## CTBS (Di-N-acetylchitobiase) in Homo sapiens [Q01459] (entries 1 to 203 of 407)

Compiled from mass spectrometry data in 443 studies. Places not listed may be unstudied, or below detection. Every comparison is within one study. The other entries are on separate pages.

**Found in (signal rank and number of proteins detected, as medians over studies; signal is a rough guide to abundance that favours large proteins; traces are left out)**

urine | rank 140 of 810 (14 studies, middle half 120 to 190)
sweat | rank 150 of 920 (2 studies, 140 to 160)
feces | rank 120 of 610 (1 study)
Huh7 cells (Homo sapiens with Zika virus) | rank 380 of 1800 (1 study)
seminal plasma | rank 260 of 780 (1 study)
retinal pigment epithelium | rank 870 of 7100 (1 study)
amniotic fluid | rank 450 of 1700 (2 studies, 450 to 460)
semen | rank 390 of 1300 (2 studies, 310 to 470)
aqueous humor | rank 310 of 740 (6 studies, 210 to 340)
Huh7 cells (Homo sapiens with Poliovirus) | rank 490 of 1800 (1 study)
neutrophils | rank 690 of 3100 (4 studies, 540 to 830)
nasal epithelium ALI culture | rank 830 of 4300 (1 study)
breast milk | rank 270 of 460 (1 study)
blood plasma | rank 290 of 530 (15 studies, middle half 270 to 350)
cerebrospinal fluid | rank 370 of 860 (22 studies, middle half 330 to 420)
blood neutrophils | rank 770 of 3500 (10 studies, middle half 480 to 930)
cultured adipocytes | rank 1000 of 6000 (1 study)
blood serum | rank 280 of 440 (3 studies, 180 to 300)
Huh7 cells (Homo sapiens with Dengue virus) | rank 570 of 1800 (1 study)
tear fluid and conjunctival cells | rank 450 of 1100 (1 study)
saliva | rank 400 of 820 (2 studies, 230 to 560)
iPSC-derived retinal pigment epithelium | rank 1200 of 7600 (1 study)
nasal epithelium ALI culture (Homo sapiens with Severe acute respiratory syndrome coronavirus 2) | rank 930 of 4300 (1 study)
tear fluid | rank 700 of 2400 (5 studies, 370 to 860)
iPSC-derived macrophages | rank 1100 of 5300 (3 studies, 1000 to 1700)
iPSC-derived dopaminergic neurons | rank 1500 of 8800 (1 study)
skin mast cells | rank 870 of 2900 (1 study)
drain fluid | rank 630 of 1500 (1 study)
melanoma cells | rank 1400 of 7400 (1 study)
uterine fluid | rank 820 of 2400 (1 study)
gingival crevicular fluid | rank 530 of 880 (1 study)
vertebra | rank 1400 of 5700 (1 study)
CD8+ T cell clones | rank 980 of 2800 (1 study)
gingival crevicular fluid (Homo sapiens with microbial community) | rank 910 of 2500 (1 study)
pelvis | rank 1400 of 5400 (1 study)
dermal interstitial fluid | rank 670 of 1300 (1 study)
prostate | rank 940 of 2500 (3 studies, 850 to 2300)
adipose tissue mast cells | rank 1000 of 3000 (1 study)
bile | rank 880 of 2000 (2 studies, 700 to 1100)
LP-1 cells | rank 1800 of 8100 (1 study)
microglia | rank 1700 of 7200 (1 study)
prostate tumor orthograft (Homo sapiens with Mus musculus) | rank 1100 of 2700 (1 study)
surgical drain fluid | rank 850 of 1700 (1 study)
follicular fluid | rank 660 of 980 (1 study)
prostate cancer organoids | rank 1800 of 7100 (1 study)
choroid plexus organoids | rank 1800 of 6300 (1 study)
blood platelets | rank 1400 of 4100 (1 study)
vertebra bone marrow | rank 1700 of 5400 (1 study)
transplanted colon organoids | rank 1900 of 6700 (1 study)
AML blasts | rank 1800 of 5800 (2 studies, 1300 to 2200)
induced hepatocytes | rank 1800 of 5900 (1 study)
monocyte-derived macrophages | rank 1800 of 5700 (7 studies, 1600 to 3300)
skull | rank 1500 of 4200 (2 studies, 1500 to 1600)
proximal tubular epithelial cells | rank 1900 of 6400 (1 study)
3D bone model | rank 1400 of 3300 (1 study)
colorectal tumor | rank 2400 of 10000 (1 study)
iPSC-derived microglia | rank 1700 of 4800 (4 studies, 380 to 3500)
LNCaP cells | rank 2000 of 6100 (6 studies, 510 to 3500)
sputum | rank 1200 of 2200 (2 studies, 1100 to 1300)
pancreatic tumor | rank 2300 of 8200 (2 studies, 1900 to 2600)
cardiac microtissues | rank 1300 of 2800 (1 study)
low-density neutrophils | rank 1400 of 3100 (1 study)
lung tumor | rank 1900 of 5900 (2 studies, 1300 to 2600)
air-liquid interface bronchial epithelial cultures (Homo sapiens with Rhinovirus C) | rank 1100 of 1900 (1 study)
leukemic stem/progenitor cells | rank 2300 of 7800 (1 study)
bronchoalveolar lavage fluid | rank 1500 of 3300 (2 studies, 210 to 2800)
pelvis bone marrow | rank 2000 of 5500 (1 study)
lung | rank 2300 of 7300 (4 studies, 1100 to 2700)
skeletal muscle myotubes | rank 1600 of 3300 (1 study)
monocyte-derived mature dendritic cells (Homo sapiens with Human alphaherpesvirus 2) | rank 1700 of 3900 (1 study)
macrophages | rank 1700 of 3900 (1 study)
intermediate monocytes | rank 1800 of 4100 (1 study)
stratum corneum | rank 1700 of 3500 (1 study)
valve interstitial cells | rank 2500 of 7600 (1 study)
pericytes | rank 2300 of 6500 (1 study)
ARPE-19 cells | rank 2600 of 8300 (1 study)
pancreatic duct-like organoids | rank 2100 of 5200 (2 studies, 1300 to 2900)
iPSC-derived astrocytes | rank 2400 of 6800 (4 studies, 850 to 4500)
kidney | rank 1900 of 3800 (4 studies, 930 to 3700)
colon goblet cells | rank 2500 of 6800 (1 study)
adipocytes | rank 1700 of 3000 (1 study)
pericytes (Homo sapiens with Human immunodeficiency virus 1 with Severe acute respiratory syndrome coronavirus 2) | rank 2500 of 6500 (1 study)
pericytes (Homo sapiens with Severe acute respiratory syndrome coronavirus 2) | rank 2500 of 6500 (1 study)
cerebral organoids | rank 2600 of 6800 (5 studies, 1300 to 4400)
astrocytes (Homo sapiens with Human immunodeficiency virus 1 with Severe acute respiratory syndrome coronavirus 2) | rank 2400 of 5600 (1 study)
pancreatic β-like cell spheroids | rank 1500 of 2400 (1 study)
peripheral blood leukemia cells | rank 2400 of 5600 (3 studies, 2200 to 3100)
thyroid gland | rank 2000 of 4000 (1 study)
PANC-1 cells | rank 2900 of 7800 (3 studies, 2800 to 3700)
IMR-90 cells | rank 2800 of 7500 (1 study)
foreskin fibroblasts | rank 2800 of 7200 (1 study)
astrocytes | rank 2500 of 5600 (1 study)
peripheral blood mononuclear cells | rank 2600 of 6100 (4 studies, 2400 to 3000)
WI-38 cells | rank 1700 of 2500 (1 study)
astrocytes (Homo sapiens with Severe acute respiratory syndrome coronavirus 2) | rank 2500 of 5600 (1 study)
HBLAK cells | rank 1600 of 2400 (1 study)
dermal fibroblasts | rank 2600 of 5800 (4 studies, 1600 to 3100)
kidney tubular epithelial cells | rank 3300 of 9200 (1 study)
NB4 cells | rank 2100 of 3800 (1 study)
intestinal epithelial cell monolayers | rank 2500 of 5500 (1 study)
platelets | rank 1900 of 3100 (1 study)
LS174T cells | rank 2700 of 6000 (1 study)
articular chondrocytes | rank 2900 of 7200 (1 study)
metastatic pancreatic ductal adenocarcinoma tumor | rank 2900 of 7000 (1 study)
CD4+CCR6+ T cells | rank 2500 of 5000 (1 study)
mobilized peripheral blood CD34+ cells | rank 3200 of 8300 (1 study)
acute myeloid leukemia cells | rank 2300 of 4300 (1 study)
enteroids | rank 2800 of 6300 (1 study)
circulating osteoprogenitor cells | rank 1900 of 2900 (1 study)
kidney tubules | rank 2600 of 5000 (1 study)
skin | rank 2200 of 3600 (4 studies, 260 to 2900)
limbal epithelial stem cells | rank 2400 of 4100 (1 study)
skin-derived mast cells | rank 2400 of 4100 (1 study)
HEL cells | rank 2800 of 5500 (1 study)
bone marrow plasma cells | rank 2600 of 4900 (2 studies, 2500 to 2800)
T cells | rank 2000 of 3000 (1 study)
hepatocyte-like cells | rank 2200 of 3300 (1 study)
kidney tubulointerstitium | rank 3100 of 6800 (1 study)
liver | rank 2700 of 5200 (6 studies, 1900 to 4000)
liver metastasis | rank 3200 of 7000 (1 study)
mesangial cells | rank 3200 of 6800 (1 study)
skin fibroblasts | rank 3300 of 7300 (2 studies, 2300 to 4300)
HLE-B3 cells | rank 2600 of 4600 (1 study)
peripheral blood AML blasts | rank 2900 of 5500 (1 study)
bile duct | rank 2600 of 4600 (1 study)
EBC-1 cells | rank 2700 of 5000 (2 studies, 1900 to 3600)
mammary epithelial and breast cancer cell lines | rank 2600 of 4300 (1 study)
OCI-AML3 cells | rank 2600 of 4300 (1 study)
HCT116 cells | rank 3400 of 7400 (3 studies, 2900 to 6500)
HepG2 cells | rank 3100 of 6200 (3 studies, 2200 to 6500)
skull bone marrow | rank 2600 of 4300 (1 study)
liver spheroids | rank 3000 of 5900 (1 study)
colon organoids | rank 3400 of 7500 (1 study)
urinary bladder | rank 2700 of 4600 (1 study)
rectal cancer | rank 2500 of 4000 (1 study)
adrenal gland | rank 2800 of 4900 (2 studies, 2100 to 3500)
fibroblasts (Homo sapiens with Human betaherpesvirus 5) | rank 3300 of 6900 (1 study)
ovarian carcinoma | rank 2700 of 4400 (1 study)
midbrain organoids | rank 3200 of 6300 (1 study)
meibomian gland carcinoma cells | rank 2500 of 3800 (1 study)
synovial membrane | rank 3400 of 7000 (1 study)
N/TERT-1 keratinocytes | rank 3400 of 6900 (1 study)
jejunal mucosa | rank 3400 of 6400 (1 study)
HMy2.C1R cells | rank 3700 of 7700 (1 study)
exocrine pancreas | rank 3200 of 5800 (2 studies, 2200 to 4300)
osteoblasts | rank 3600 of 7100 (1 study)
SaOS-2 cells | rank 3100 of 5400 (2 studies, 1500 to 4700)
OVCAR-3 cells | rank 3600 of 7300 (1 study)
A549 cells | rank 3800 of 7900 (2 studies, 3300 to 4300)
Huh7 cells | rank 3600 of 6900 (5 studies, 520 to 7500)
patient-derived tumoroids | rank 3500 of 6600 (1 study)
MEG-01 cells | rank 3700 of 7300 (2 studies, 2900 to 4500)
monocytes | rank 2700 of 3900 (1 study)
THP-1 macrophages | rank 3200 of 5500 (2 studies, 2700 to 3800)
Calu-3 cells (Homo sapiens with Severe acute respiratory syndrome coronavirus 2) | rank 3700 of 7400 (2 studies, 3700 to 3800)
iPSC-derived endothelial cells | rank 3600 of 6700 (1 study)
intestinal organoid monolayers (Homo sapiens with microbial community) | rank 3500 of 6300 (1 study)
OPM-2 cells | rank 4000 of 8100 (1 study)
endometrium | rank 2800 of 4000 (1 study)
colon | rank 3000 of 4800 (3 studies, 1700 to 4300)
breast tumor | rank 3600 of 6700 (1 study)
low-grade serous ovarian carcinoma cell lines | rank 3300 of 5500 (1 study)
diffuse intrinsic pontine glioma cells | rank 2800 of 4100 (1 study)
T47D cells | rank 3700 of 6900 (1 study)
memory T cells | rank 3300 of 5500 (1 study)
pancreatic neuroendocrine neoplasm | rank 3800 of 7000 (1 study)
CD34+ hematopoietic stem/progenitor cells | rank 3800 of 7000 (1 study)
A-498 cells | rank 3900 of 7400 (1 study)
pancreatic islets | rank 3400 of 5800 (2 studies, 3100 to 3800)
cardiac endothelial cells | rank 4100 of 8400 (1 study)
GAMG cells | rank 3700 of 6600 (1 study)
mesenchymal stem cells | rank 3800 of 7200 (2 studies, 3400 to 4300)
NCI-H1568 cells | rank 3800 of 7200 (1 study)
blood outgrowth endothelial cells | rank 4200 of 8300 (1 study)
MDA-MB-231 cells | rank 3700 of 6500 (4 studies, 3400 to 3900)
skin tumor | rank 3700 of 6500 (1 study)
pancreatic cancer cells | rank 3900 of 7000 (2 studies, 3200 to 4600)
ovarian tumor | rank 4100 of 7700 (2 studies, 3700 to 4400)
LGG275 astrocytoma cells | rank 3400 of 5300 (1 study)
aortic smooth muscle cells | rank 3400 of 5300 (1 study)
thoracic aorta | rank 3900 of 6800 (1 study)
placenta barrier model | rank 3900 of 7000 (1 study)
MCF7 cells | rank 4000 of 7300 (4 studies, 3700 to 5600)
U2OS cells | rank 3500 of 5600 (2 studies, 2500 to 4600)
tumor | rank 3700 of 6200 (1 study)
NCI-H2030 cells | rank 3800 of 6200 (1 study)
kidney cortex | rank 3700 of 6200 (1 study)
synovial fibroblasts | rank 3700 of 6000 (1 study)
bone marrow mesenchymal stem cells | rank 4000 of 7100 (1 study)
HFFF-TERT fibroblasts (Homo sapiens with Human betaherpesvirus 5) | rank 3800 of 6200 (1 study)
iPSC-derived astrocytes (Homo sapiens with JC polyomavirus) | rank 4200 of 7600 (1 study)
pleura | rank 3600 of 5500 (1 study)
LNCaP AI cells | rank 4000 of 6700 (1 study)
fibroblasts | rank 4000 of 7000 (2 studies, 3400 to 4600)
SK-MEL-28 cells | rank 5000 of 11000 (1 study)
hepatocytes | rank 3500 of 5100 (1 study)
MCF7 and T47D cells | rank 4200 of 7400 (1 study)
luminal progenitor cells | rank 3700 of 5800 (1 study)
Huh7 cells (Homo sapiens with MERS coronavirus) | rank 4100 of 6900 (1 study)
T-ALL cells | rank 4300 of 7500 (1 study)
Calu-3 cells | rank 4300 of 7400 (2 studies, 3300 to 5200)
MV4-11 cells | rank 4300 of 7400 (3 studies, 3700 to 6500)
Hs 578T cells | rank 3800 of 5800 (1 study)